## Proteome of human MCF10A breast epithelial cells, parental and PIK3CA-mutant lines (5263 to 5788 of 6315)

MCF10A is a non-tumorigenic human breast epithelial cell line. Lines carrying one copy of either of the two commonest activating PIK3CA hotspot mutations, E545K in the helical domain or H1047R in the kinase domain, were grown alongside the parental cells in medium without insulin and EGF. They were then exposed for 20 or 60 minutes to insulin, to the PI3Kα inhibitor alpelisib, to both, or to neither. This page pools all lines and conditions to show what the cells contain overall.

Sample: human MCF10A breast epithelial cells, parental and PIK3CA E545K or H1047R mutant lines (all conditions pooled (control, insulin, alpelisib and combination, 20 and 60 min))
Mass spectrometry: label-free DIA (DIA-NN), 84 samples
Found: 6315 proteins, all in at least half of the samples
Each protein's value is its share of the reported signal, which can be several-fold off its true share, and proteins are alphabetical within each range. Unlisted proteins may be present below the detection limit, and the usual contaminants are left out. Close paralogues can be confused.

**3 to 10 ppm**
Alanyl-tRNA editing protein Aarsd1 (AARSD1); ATP-binding cassette sub-family B member 6 (ABCB6); Protein ABHD13 (ABHD13); Active breakpoint cluster region-related protein (ABR); Acyl-CoA dehydrogenase family member 10 (ACAD10); Acyl-CoA dehydrogenase family member 11 (ACAD11); Arf-GAP with coiled-coil, ANK repeat and PH domain-containing protein 2 (ACAP2); Beta-centractin (ACTR1B); Acylphosphatase-1 (ACYP1); Adenosine deaminase (ADA); AarF domain-containing protein kinase 1 (ADCK1); N(4)-(beta-N-acetylglucosaminyl)-L-asparaginase (AGA); A-kinase anchor protein 10, mitochondrial (AKAP10); A-kinase anchor protein 11 (AKAP11); Delta-aminolevulinic acid dehydratase (ALAD); Cytosolic 10-formyltetrahydrofolate dehydrogenase (ALDH1L1); Dol-P-Man:Man(5)GlcNAc(2)-PP-Dol alpha-1,3-mannosyltransferase (ALG3); Nucleic acid dioxygenase ALKBH1 (ALKBH1); Anaphase-promoting complex subunit 16 (ANAPC16); Anaphase-promoting complex subunit 2 (ANAPC2); Ankyrin repeat and IBR domain-containing protein 1 (ANKIB1); Ankyrin repeat domain-containing protein 22 (ANKRD22); Ankyrin repeat domain-containing protein 27 (ANKRD27); Ankyrin repeat domain-containing protein 50 (ANKRD50).
Annexin A6 (ANXA6); AP-4 complex subunit mu-1 (AP4M1); AP-5 complex subunit beta-1 (AP5B1); AP-5 complex subunit zeta-1 (AP5Z1); Methylthioribulose-1-phosphate dehydratase (APIP); DNA dC->dU-editing enzyme APOBEC-3B (APOBEC3B); DCC-interacting protein 13-beta (APPL2); Arf-GAP with Rho-GAP domain, ANK repeat and PH domain-containing protein 3 (ARAP3); Rho GTPase-activating protein 27 (ARHGAP27); Rho GTPase-activating protein 29 (ARHGAP29); Rho GTPase-activating protein 8 (ARHGAP8); Rho guanine nucleotide exchange factor 10 (ARHGEF10); Rho guanine nucleotide exchange factor 3 (ARHGEF3); Damage-control phosphatase ARMT1 (ARMT1); Beta-arrestin-2 (ARRB2); Arf-GAP with SH3 domain, ANK repeat and PH domain-containing protein 2 (ASAP2); Probable bifunctional dTTP/UTP pyrophosphatase/methyltransferase protein (ASMTL); Arginyl-tRNA--protein transferase 1 (ATE1); Cyclic AMP-dependent transcription factor ATF-2 (ATF2); Cyclic AMP-dependent transcription factor ATF-6 alpha (ATF6); Ubiquitin-like modifier-activating enzyme ATG7 (ATG7); Atrophin-1 (ATN1); Polyamine-transporting ATPase 13A2 (ATP13A2); Copper-transporting ATPase 1 (ATP7A).
Cell death regulator Aven (AVEN); BAG family molecular chaperone regulator 1 (BAG1); Breast cancer anti-estrogen resistance protein 1 (BCAR1); B-cell CLL/lymphoma 7 protein family member B (BCL7B); D-beta-hydroxybutyrate dehydrogenase, mitochondrial (BDH1); BICD family-like cargo adapter 2 (BICDL2); BRD4-interacting chromatin-remodeling complex-associated protein (BICRA); Bridge-like lipid transfer protein family member 2 (BLTP2); Basic helix-loop-helix ARNT-like protein 1 (BMAL1); Bone morphogenetic protein 1 (BMP1); BCL2/adenovirus E1B 19 kDa protein-interacting protein 2 (BNIP2); Biorientation of chromosomes in cell division protein 1 (BOD1); BLOC-1-related complex subunit 6 (BORCS6); BPI fold-containing family C protein (BPIFC); Breast cancer metastasis-suppressor 1 (BRMS1); 18S rRNA (guanine-N(7))-methyltransferase (BUD23); Glycoprotein-N-acetylgalactosamine 3-beta-galactosyltransferase 1 (C1GALT1); UPF0690 protein C1orf52 (C1orf52); Ashwin (C2orf49); Calcineurin-binding protein cabin-1 (CABIN1); Caspase recruitment domain-containing protein 6 (CARD6); Caspase-7 (CASP7); Coiled-coil domain-containing protein 186 (CCDC186); Protein Daple (CCDC88C).
Cerebral cavernous malformations 2 protein (CCM2); CCN family member 1 (CCN1); Cyclin-L1 (CCNL1); Cyclin-L2 (CCNL2); Copper chaperone for superoxide dismutase (CCS); CD320 antigen (CD320); CD99 antigen-like protein 2 (CD99L2); Cdc42 effector protein 5 (CDC42EP5); Cyclin-dependent kinase inhibitor 1B (CDKN1B); Centromere protein U (CENPU); Centrosomal protein of 164 kDa (CEP164); Centrosome-associated protein 350 (CEP350); Ceramide transfer protein (CERT1); Cell growth regulator with EF hand domain protein 1 (CGREF1); Chromatin assembly factor 1 subunit A (CHAF1A); Chromatin assembly factor 1 subunit B (CHAF1B); Chromodomain-helicase-DNA-binding protein 6 (CHD6); Cysteine-rich hydrophobic domain-containing protein 2 (CHIC2); Chondroitin sulfate glucuronyltransferase (CHPF2); Chromosome transmission fidelity protein 18 homolog (CHTF18); Dual specificity protein kinase CLK3 (CLK3); Methylosome subunit pICln (CLNS1A); Circadian locomoter output cycles protein kaput (CLOCK); Connector enhancer of kinase suppressor of ras 1 (CNKSR1).
CCR4-NOT transcription complex subunit 8 (CNOT8); Consortin (CNST); Cytochrome c oxidase assembly factor 1 homolog (COA1); Ceruloplasmin (CP); Copine-4 (CPNE4); Serine/threonine-protein phosphatase CPPED1 (CPPED1); Cysteine-rich motor neuron 1 protein (CRIM1); Cytokine receptor-like factor 1 (CRLF1); Cytokine receptor-like factor 3 (CRLF3); CREB-regulated transcription coactivator 2 (CRTC2); Very large A-kinase anchor protein (CRYBG3); Carboxy-terminal domain RNA polymerase II polypeptide A small phosphatase 1 (CTDSP1); Beta-catenin-interacting protein 1 (CTNNBIP1); Cytochrome b-245 light chain (CYBA); Diacylglycerol lipase-beta (DAGLB); mRNA-decapping enzyme 1A (DCP1A); Probable ATP-dependent RNA helicase DDX60 (DDX60); DENN domain-containing protein 10 (DENND10); Desumoylating isopeptidase 1 (DESI1); Divergent protein kinase domain 2A (DIPK2A); DIS3-like exonuclease 2 (DIS3L2); Dynein axonemal assembly factor 10 (DNAAF10); DnaJ homolog subfamily C member 15 (DNAJC15); Deoxyribonuclease-1-like 1 (DNASE1L1).
DNA (cytosine-5)-methyltransferase 3A (DNMT3A); Dystrobrevin beta (DTNB); Segment polarity protein dishevelled homolog DVL-2 (DVL2); Ephrin-B2 (EFNB2); EH domain-binding protein 1 (EHBP1); Probable RNA-binding protein EIF1AD (EIF1AD); ETS-related transcription factor Elf-2 (ELF2); ETS-related transcription factor Elf-3 (ELF3); Echinoderm microtubule-associated protein-like 3 (EML3); BRCA2-interacting transcriptional repressor EMSY (EMSY); Cytosolic endo-beta-N-acetylglucosaminidase (ENGASE); Bifunctional epoxide hydrolase 2 (EPHX2); 3'-5' exoribonuclease 1 (ERI1); ERO1-like protein beta (ERO1B); Splicing factor ESS-2 homolog (ESS2); Exophilin-5 (EXPH5); Protein FAM110A (FAM110A); Protein FAM50A (FAM50A); FAST kinase domain-containing protein 3, mitochondrial (FASTKD3); Fibulin-1 (FBLN1); F-box/LRR-repeat protein 18 (FBXL18); F-box/LRR-repeat protein 4 (FBXL4); F-box/LRR-repeat protein 6 (FBXL6); F-box only protein 11 (FBXO11).
F-box only protein 3 (FBXO3); F-box only protein 7 (FBXO7); Protein fem-1 homolog B (FEM1B); Peptidyl-prolyl cis-trans isomerase FKBP10 (FKBP10); Peptidyl-prolyl cis-trans isomerase FKBP14 (FKBP14); Peptidyl-prolyl cis-trans isomerase FKBP7 (FKBP7); Leucine-rich repeat transmembrane protein FLRT2 (FLRT2); Choline/ethanolamine transporter FLVCR2 (FLVCR2); Ketosamine-3-kinase (FN3KRP); Protein farnesyltransferase subunit beta (FNTB); Focadhesin (FOCAD); Folylpolyglutamate synthase, mitochondrial (FPGS); Fibroblast growth factor receptor substrate 2 (FRS2); Follistatin-related protein 3 (FSTL3); Alpha-ketoglutarate-dependent dioxygenase FTO (FTO); Furin (FURIN); Glycine amidinotransferase, mitochondrial (GATM); 2-amino-3-ketobutyrate coenzyme A ligase, mitochondrial (GCAT); Ganglioside-induced differentiation-associated protein 2 (GDAP2); Glomulin (GLMN); Glucosamine-6-phosphate deaminase 2 (GNPDA2); RAB6-interacting golgin (GORAB); Glycerol-3-phosphate acyltransferase 1, mitochondrial (GPAM); G patch domain-containing protein 1 (GPATCH1).
G-protein coupled receptor 39 (GPR39); GRAM domain-containing protein 4 (GRAMD4); Transcription initiation factor IIE subunit beta (GTF2E2); Haloacid dehalogenase-like hydrolase domain-containing protein 2 (HDHD2); HEAT repeat-containing protein 5B (HEATR5B); Methyltransferase HEMK2 (HEMK2); E3 ubiquitin-protein ligase HERC2 (HERC2); Homocysteine-responsive endoplasmic reticulum-resident ubiquitin-like domain member 1 protein (HERPUD1); Transcription factor HES-1 (HES1); Hypoxia-inducible factor 1-alpha inhibitor (HIF1AN); HMG domain-containing protein 4 (HMGXB4); Protein Hook homolog 2 (HOOK2); Homeobox protein Hox-A5 (HOXA5); 4-hydroxyphenylpyruvate dioxygenase-like protein (HPDL); BLOC-2 complex member HPS6 (HPS6); HCLS1-binding protein 3 (HS1BP3); Estradiol 17-beta-dehydrogenase 11 (HSD17B11); Serine protease HTRA1 (HTRA1); Hyccin 2 (HYCC2); Inhibitor of nuclear factor kappa-B kinase subunit beta (IKBKB); INO80 complex subunit B (INO80B); Inositol polyphosphate 1-phosphatase (INPP1); Inositol polyphosphate-4-phosphatase type I A (INPP4A); Phosphatidylinositol 3,4,5-trisphosphate 5-phosphatase 2 (INPPL1).
Interleukin-1 receptor-associated kinase 1 (IRAK1); Immunity-related GTPase family Q protein (IRGQ); Protein jagged-2 (JAG2); Junctophilin-2 (JPH2); Transcription factor Jun (JUN); KAT8 regulatory NSL complex subunit 1 (KANSL1); KAT8 regulatory NSL complex subunit 2 (KANSL2); Histone acetyltransferase KAT2A (KAT2A); Histone acetyltransferase KAT6A (KAT6A); E3 ubiquitin-protein ligase KCMF1 (KCMF1); BTB/POZ domain-containing protein KCTD1 (KCTD1); BTB/POZ domain-containing protein KCTD3 (KCTD3); Kinesin-like protein KIF1B (KIF1B); Kinesin-like protein KIF21A (KIF21A); Chromosome-associated kinesin KIF4A (KIF4A); Kinesin-like protein KIFC3 (KIFC3); Kinesin light chain 4 (KLC4); Kelch domain-containing protein 8B (KLHDC8B); Histone-lysine N-methyltransferase 2D (KMT2D); DNA ligase 1 (LIG1); LIM domain-containing protein 1 (LIMD1); Hormone-sensitive lipase (LIPE); Lysosomal cobalamin transport escort protein LMBD1 (LMBRD1); Serine/threonine-protein kinase LMTK2 (LMTK2).
Protein-lysine 6-oxidase (LOX); E3 ubiquitin-protein ligase LRSAM1 (LRSAM1); LYR motif-containing protein 1 (LYRM1); Leucine zipper putative tumor suppressor 2 (LZTS2); Melanoma-associated antigen D2 (MAGED2); Dual specificity mitogen-activated protein kinase kinase 4 (MAP2K4); Mitogen-activated protein kinase kinase kinase 4 (MAP3K4); Microtubule-associated protein RP/EB family member 2 (MAPRE2); Meiosis regulator and mRNA stability factor 1 (MARF1); Microtubule-associated serine/threonine-protein kinase 4 (MAST4); MAU2 chromatid cohesion factor homolog (MAU2); Methyl-CpG-binding domain protein 3 (MBD3); Methyl-CpG-binding domain protein 4 (MBD4); MAP3K12-binding inhibitory protein 1 (MBIP); Multiple C2 and transmembrane domain-containing protein 2 (MCTP2); MyoD family inhibitor domain-containing protein (MDFIC); Mediator of RNA polymerase II transcription subunit 21 (MED21); Mediator of RNA polymerase II transcription subunit 22 (MED22); Multiple epidermal growth factor-like domains protein 8 (MEGF8); Protein-L-histidine N-pros-methyltransferase (METTL9); Microfibril-associated glycoprotein 3 (MFAP3); E3 ubiquitin-protein ligase MGRN1 (MGRN1); [F-actin]-monooxygenase MICAL1 (MICAL1); [F-actin]-monooxygenase MICAL3 (MICAL3).
E3 ubiquitin-protein ligase Midline-1 (MID1); Ubiquitin carboxyl-terminal hydrolase MINDY-1 (MINDY1); Ubiquitin carboxyl-terminal hydrolase MINDY-3 (MINDY3); Protein MIS12 homolog (MIS12); Mixed lineage kinase domain-like protein (MLKL); Molybdenum cofactor biosynthesis protein 1 (MOCS1); Adenylyltransferase and sulfurtransferase MOCS3 (MOCS3); 55 kDa erythrocyte membrane protein (MPP1); C-type mannose receptor 2 (MRC2); Magnesium transporter MRS2 homolog, mitochondrial (MRS2); MSL complex subunit 3 (MSL3); Myotubularin (MTM1); Phosphatidylinositol-3-phosphate phosphatase MTMR1 (MTMR1); Phosphatidylinositol-3,5-bisphosphate 3-phosphatase MTMR6 (MTMR6); Protein MTSS 2 (MTSS2); Myeloid differentiation primary response protein MyD88 (MYD88); Glutamine-dependent NAD(+) synthetase (NADSYN1); ATP-dependent (S)-NAD(P)H-hydrate dehydratase (NAXD); Neurochondrin (NCDN); Cytoplasmic protein NCK2 (NCK2); Nuclear receptor coactivator 2 (NCOA2); Sialidase-3 (NEU3); Neurofibromin (NF1); Transcriptional repressor NF-X1 (NFX1).
Actin remodeling regulator NHS (NHS); Glycylpeptide N-tetradecanoyltransferase 2 (NMT2); GATOR1 complex protein NPRL3 (NPRL3); Nuclear receptor 2C2-associated protein (NR2C2AP); Nuclear exosome regulator NRDE2 (NRDE2); Histone-lysine N-methyltransferase NSD3 (NSD3); Non-structural maintenance of chromosomes element 1 homolog (NSMCE1); Endonuclease III-like protein 1 (NTHL1); NudC domain-containing protein 3 (NUDCD3); Nucleoredoxin (NXN); 2'-5'-oligoadenylate synthase 1 (OAS1); Outer dense fiber protein 2 (ODF2); Centriole and centriolar satellite protein OFD1 (OFD1); Opioid growth factor receptor-like protein 1 (OGFRL1); Optineurin (OPTN); Oxysterol-binding protein-related protein 11 (OSBPL11); Oxysterol-binding protein-related protein 2 (OSBPL2); Serine/threonine-protein kinase PAK 6 (PAK6); Poly(ADP-ribose) glycohydrolase (PARG); Protein PAT1 homolog 1 (PATL1); Inactive tyrosine-protein kinase PEAK1 (PEAK1); Peroxisomal trans-2-enoyl-CoA reductase (PECR); Period circadian protein homolog 1 (PER1); Peroxisomal membrane protein PEX13 (PEX13).
Peroxisomal targeting signal 1 receptor (PEX5); PHD finger protein 10 (PHF10); PHD finger protein 23 (PHF23); 14 kDa phosphohistidine phosphatase (PHPT1); Elafin (PI3); Phosphatidylinositol 4-kinase beta (PI4KB); E3 SUMO-protein ligase PIAS1 (PIAS1); Phosphatidylinositol N-acetylglucosaminyltransferase subunit A (PIGA); Phosphoinositide-3-kinase-interacting protein 1 (PIK3IP1); Phosphatidylinositol 3-kinase regulatory subunit alpha (PIK3R1); Phosphoinositide 3-kinase regulatory subunit 4 (PIK3R4); PITH domain-containing protein 1 (PITHD1); Polycystin-2 (PKD2); Membrane-associated tyrosine- and threonine-specific cdc2-inhibitory kinase (PKMYT1); Cytosolic phospholipase A2 (PLA2G4A); Pleckstrin homology domain-containing family A member 2 (PLEKHA2); Phospholipid scramblase 4 (PLSCR4); Polyamine-modulated factor 1 (PMF1); Putative postmeiotic segregation increased 2-like protein 11 (PMS2P11); Pogo transposable element with KRAB domain (POGK); DNA polymerase beta (POLB); DNA-directed RNA polymerase II subunit RPB11-a (POLR2J); Ribonuclease P/MRP protein subunit POP5 (POP5); Protein phosphatase 1F (PPM1F).
Protein phosphatase 1L (PPM1L); E3 ubiquitin-protein ligase PPP1R11 (PPP1R11); Protein phosphatase 1 regulatory subunit 14C (PPP1R14C); Protein phosphatase 1 regulatory subunit 3D (PPP1R3D); Serine/threonine-protein phosphatase 6 regulatory subunit 1 (PPP6R1); Serine/threonine-protein phosphatase 6 regulatory subunit 2 (PPP6R2); Protein regulator of cytokinesis 1 (PRC1); Prolyl endopeptidase-like (PREPL); 5'-AMP-activated protein kinase subunit beta-1 (PRKAB1); Pre-mRNA-splicing factor 18 (PRPF18); Phosphoribosyl pyrophosphate synthase-associated protein 1 (PRPSAP1); Proline-rich protein 14 (PRR14); Proteasome subunit beta type-10 (PSMB10); Proteasome assembly chaperone 2 (PSMG2); Proteasome assembly chaperone 3 (PSMG3); N-acetyltaurine hydrolase (PTER); Receptor-type tyrosine-protein phosphatase U (PTPRU); tRNA pseudouridine synthase-like 1 (PUSL1); PWWP domain-containing protein 2A (PWWP2A); Peroxidasin homolog (PXDN); PX domain-containing protein kinase-like protein (PXK); Ras-related protein Rab-8B (RAB8B); Rab GTPase-binding effector protein 2 (RABEP2); Rab5 GDP/GTP exchange factor (RABGEF1).
RalA-binding protein 1 (RALBP1); Ral GTPase-activating protein subunit alpha-1 (RALGAPA1); Ran-binding protein 6 (RANBP6); Ras GTPase-activating protein nGAP (RASAL2); Ras association domain-containing protein 7 (RASSF7); Retinoblastoma-like protein 2 (RBL2); RNA-binding protein 4B (RBM4B); Recombining binding protein suppressor of hairless (RBPJ); Rabenosyn-5 (RBSN); RELT-like protein 1 (RELL1); DNA-binding protein REPIN1 (REPIN1); Raftlin (RFTN1); RANBP2-like and GRIP domain-containing protein 1 (RGPD1/RGPD2); RANBP2-like and GRIP domain-containing protein 8 (RGPD8); Rhomboid-related protein 4 (RHBDD1); Rapamycin-insensitive companion of mTOR (RICTOR); Serine/threonine-protein kinase RIO1 (RIOK1); Serine/threonine-protein kinase RIO2 (RIOK2); 2-5A-dependent ribonuclease (RNASEL); E3 ubiquitin-protein ligase RNF13 (RNF13); RING finger protein 145 (RNF145); E3 ubiquitin-protein ligase RNF167 (RNF167); E3 ubiquitin-protein ligase RNF169 (RNF169); RING finger protein 214 (RNF214).
E3 ubiquitin-protein ligase RNF6 (RNF6); Inactive tyrosine-protein kinase transmembrane receptor ROR1 (ROR1); Ribosomal protein uL16-like (RPL10L); Pseudouridylate synthase RPUSD2 (RPUSD2); Retrotransposon Gag-like protein 8C (RTL8C); Protein SCAI (SCAI); Epithelial sodium channel subunit alpha (SCNN1A); Secernin-1 (SCRN1); Secernin-2 (SCRN2); Serine dehydratase-like (SDSL); SEC14-like protein 1 (SEC14L1); Secreted and transmembrane protein 1 (SECTM1); Selenoprotein N (SELENON); Semaphorin-3C (SEMA3C); Sentrin-specific protease 1 (SENP1); Sentrin-specific protease 6 (SENP6); Histone-lysine N-methyltransferase SETDB1 (SETDB1); Secreted frizzled-related protein 1 (SFRP1); Serine hydroxymethyltransferase, cytosolic (SHMT1); Paired amphipathic helix protein Sin3b (SIN3B); NAD-dependent protein deacetylase sirtuin-7 (SIRT7); Reduced folate transporter (SLC19A1); Solute carrier family 23 member 2 (SLC23A2); Mitochondrial adenyl nucleotide antiporter SLC25A23 (SLC25A23).
Solute carrier family 2, facilitated glucose transporter member 9 (SLC2A9); Neutral amino acid transporter 9 (SLC38A9); Sodium- and chloride-dependent GABA transporter 3 (SLC6A11); Sodium- and chloride-dependent taurine transporter (SLC6A6); Cystine/glutamate transporter (SLC7A11); Sodium/hydrogen exchanger 6 (SLC9A6); Pre-mRNA-splicing factor SLU7 (SLU7); SWI/SNF-related matrix-associated actin-dependent regulator of chromatin subfamily A containing DEAD/H box 1 (SMARCAD1); Nonsense-mediated mRNA decay factor SMG5 (SMG5); Nonsense-mediated mRNA decay factor SMG8 (SMG8); Sphingomyelin phosphodiesterase (SMPD1); Protein-lysine N-trimethyltransferase SMYD5 (SMYD5); Synaptosomal-associated protein 47 (SNAP47); Sorting nexin-13 (SNX13); Sp110 nuclear body protein (SP110); Transcription factor Sp2 (SP2); Spastin (SPAST); Spermatogenesis-associated serine-rich protein 2 (SPATS2); Kinetochore protein Spc24 (SPC24); Spindlin-1 (SPIN1); Protein spire homolog 1 (SPIRE1); Suppressor of tumorigenicity 7 protein (ST7); StAR-related lipid transfer protein 13 (STARD13); StAR-related lipid transfer protein 3 (STARD3).
Signal transducer and activator of transcription 2 (STAT2); Serine/threonine-protein kinase 25 (STK25); Syntaxin-binding protein 1 (STXBP1); Transcription factor SPT20 homolog (SUPT20H); Synergin gamma (SYNRG); Synaptotagmin-like protein 2 (SYTL2); TGF-beta-activated kinase 1 and MAP3K7-binding protein 2 (TAB2); Transcriptional adapter 2-beta (TADA2B); TAF5-like RNA polymerase II p300/CBP-associated factor-associated factor 65 kDa subunit 5L (TAF5L); Transcription initiation factor TFIID subunit 7 (TAF7); tRNA (guanosine(18)-2'-O)-methyltransferase TARBP1 (TARBP1); Threonine aspartase 1 (TASP1); TBC1 domain family member 22A (TBC1D22A); TBC1 domain family member 24 (TBC1D24); TBC1 domain family member 9 (TBC1D9); TRPM8 channel-associated factor 1 (TCAF1); Tectonic-3 (TCTN3); Tudor domain-containing protein 7 (TDRD7); Testis development-related protein (TDRP); Poly(A) RNA polymerase GLD2 (TENT2); Telomeric repeat-binding factor 1 (TERF1); TGF-beta receptor type-2 (TGFBR2); THAP domain-containing protein 11 (THAP11); Tubulointerstitial nephritis antigen-like (TINAGL1).
Triokinase/FMN cyclase (TKFC); Transmembrane channel-like protein 6 (TMC6); Transmembrane and coiled-coil domains protein 1 (TMCC1); Protein TMED8 (TMED8); Transmembrane protein 102 (TMEM102); Transmembrane protein 131 (TMEM131); Transmembrane protein 164 (TMEM164); Endosomal/lysosomal proton channel TMEM175 (TMEM175); Transmembrane protein 222 (TMEM222); Transmembrane protein 237 (TMEM237); Tropomodulin-2 (TMOD2); Transmembrane protein with metallophosphoesterase domain (TMPPE); Transmembrane and ubiquitin-like domain-containing protein 2 (TMUB2); Trinucleotide repeat-containing gene 6A protein (TNRC6A); DNA topoisomerase 3-beta-1 (TOP3B); Torsin-4A (TOR4A); EKC/KEOPS complex subunit TP53RK (TP53RK); Two pore channel protein 1 (TPCN1); Tubulin polymerization-promoting protein (TPPP); Tumor necrosis factor receptor type 1-associated DEATH domain protein (TRADD); Transcriptional-regulating factor 1 (TRERF1); E3 ubiquitin-protein ligase TRIM13 (TRIM13); Tripartite motif-containing protein 14 (TRIM14); Zinc finger protein RFP (TRIM27).
E3 ubiquitin-protein ligase TRIM47 (TRIM47); Triple functional domain protein (TRIO); tRNA methyltransferase 10 homolog A (TRMT10A); tRNA (guanine(10)-N(2))-methyltransferase TRMT11 (TRMT11); tRNA (uracil-5-)-methyltransferase homolog A (TRMT2A); tRNA (adenine(58)-N(1))-methyltransferase, mitochondrial (TRMT61B); Tuberin (TSC2); Translin-associated protein X (TSNAX); Tetraspanin-9 (TSPAN9); 18S rRNA aminocarboxypropyltransferase (TSR3); Tetratricopeptide repeat protein 38 (TTC38); Tetratricopeptide repeat protein 7B (TTC7B); TELO2-interacting protein 1 homolog (TTI1); Protein tweety homolog 3 (TTYH3); Tubulin alpha chain-like 3 (TUBAL3); Thioredoxin domain-containing protein 9 (TXNDC9); Non-receptor tyrosine-protein kinase TYK2 (TYK2); Ubiquitin-like modifier-activating enzyme 5 (UBA5); (E3-independent) E2 ubiquitin-conjugating enzyme (UBE2O); Ubiquitin-conjugating enzyme E2 R2 (UBE2R2); E3 ubiquitin-protein ligase UBR2 (UBR2); E3 ubiquitin-protein ligase UBR3 (UBR3); Uridine-cytidine kinase-like 1 (UCKL1); Ubiquitin-conjugating enzyme E2 variant 3 (UEVLD).
BRCA1-A complex subunit RAP80 (UIMC1); Unconventional prefoldin RPB5 interactor 1 (URI1); Ubiquitin carboxyl-terminal hydrolase 20 (USP20); Ubiquitin carboxyl-terminal hydrolase 25 (USP25); Ubiquitin carboxyl-terminal hydrolase 33 (USP33); Ubiquitin carboxyl-terminal hydrolase 34 (USP34); Ubiquitin carboxyl-terminal hydrolase 54 (USP54); Guanine nucleotide exchange factor VAV2 (VAV2); Transcription cofactor vestigial-like protein 3 (VGLL3); Intermembrane lipid transfer protein VPS13B (VPS13B); Vacuolar protein sorting-associated protein 26C (VPS26C); Vacuolar protein sorting-associated protein 37A (VPS37A); Vacuolar protein sorting-associated protein 8 homolog (VPS8); WAS protein family homolog 6 (WASH6P); WD repeat and HMG-box DNA-binding protein 1 (WDHD1); WD repeat-containing protein 37 (WDR37); tRNA (guanine-N(7)-)-methyltransferase non-catalytic subunit WDR4 (WDR4); GATOR2 complex protein WDR59 (WDR59); WD repeat-containing protein 70 (WDR70); WD repeat-containing protein 91 (WDR91); NEDD4-like E3 ubiquitin-protein ligase WWP2 (WWP2); Xylosyltransferase 2 (XYLT2); Protein yippee-like 5 (YPEL5); Zinc finger CCCH domain-containing protein 3 (ZC3H3).
Zinc finger CCCH domain-containing protein 7A (ZC3H7A); Zinc finger CCCH domain-containing protein 8 (ZC3H8); Palmitoyltransferase ZDHHC18 (ZDHHC18); Palmitoyltransferase ZDHHC8 (ZDHHC8); Zinc finger TRAF-type-containing protein 1 (ZFTRAF1); Zinc finger FYVE domain-containing protein 26 (ZFYVE26); Zinc finger CCCH-type with G patch domain-containing protein (ZGPAT); Zinc fingers and homeoboxes protein 3 (ZHX3); Zinc finger protein with KRAB and SCAN domains 1 (ZKSCAN1); Zinc finger matrin-type protein 2 (ZMAT2); Zinc finger MYM-type protein 3 (ZMYM3); Zinc finger protein 131 (ZNF131); Zinc finger protein 280D (ZNF280D); Zinc finger protein 281 (ZNF281); Zinc finger protein 362 (ZNF362); Zinc finger protein 516 (ZNF516); Zinc finger protein 770 (ZNF770); NFX1-type zinc finger-containing protein 1 (ZNFX1); Zinc-regulated GTPase metalloprotein activator 1B (ZNG1B/ZNG1A); Zinc finger HIT domain-containing protein 2 (ZNHIT2); Box C/D snoRNA protein 1 (ZNHIT6); Zinc finger ZZ-type and EF-hand domain-containing protein 1 (ZZEF1).